## Srlp – LP03547p, Drosophila melanogaster [Q9VG69]

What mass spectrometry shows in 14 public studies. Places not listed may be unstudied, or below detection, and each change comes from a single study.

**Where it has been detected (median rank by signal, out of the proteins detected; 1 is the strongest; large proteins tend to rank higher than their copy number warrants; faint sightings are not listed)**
testis: no. 430 of 5700 (1 study)
head: no. 750 of 5300 (3 studies, 160 to 840)
prepupa: no. 1200 of 6900 (1 study)
flight muscle: no. 740 of 2200 (1 study)
S2R+ cells: no. 1200 of 4200 (1 study)
larva: no. 1300 of 5100 (2 studies, 670 to 2000)
S2 cells: no. 800 of 1400 (1 study)
S2 cells (Drosophila melanogaster with Cricket paralysis virus): no. 820 of 1400 (1 study)
midgut: no. 1600 of 2400 (1 study)

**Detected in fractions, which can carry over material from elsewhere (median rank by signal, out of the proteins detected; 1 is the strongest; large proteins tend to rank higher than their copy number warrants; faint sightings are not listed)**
L2-4 cells, membranes: no. 640 of 3900 (1 study)
L2-4 cells, soluble nuclear extract: no. 940 of 3800 (1 study)

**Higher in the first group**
P. entomophila infection (6 h) vs uninfected — dissected guts of adult male Drosophila melanogaster — 1.6× (n=5)
P. entomophila infection (16 h) vs uninfected — dissected guts of adult male Drosophila melanogaster — 1.5× (n=5)
P. entomophila infection (16 h) vs uninfected — dissected guts of adult female Drosophila melanogaster — 2× (n=5)
Fl(2)d knockdown vs lacZ control knockdown — Drosophila S2R+ cells — 2.1× (n=4)

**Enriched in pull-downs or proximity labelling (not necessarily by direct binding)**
formaldehyde crosslinked vs non-crosslinked — oligo-dT polyA+ RNA pull-downs from Drosophila S2 cells — quantified only in FA (n=3)

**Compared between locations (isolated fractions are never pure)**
jump muscle vs flight muscle — Drosophila melanogaster — 2.8× lower (n=2)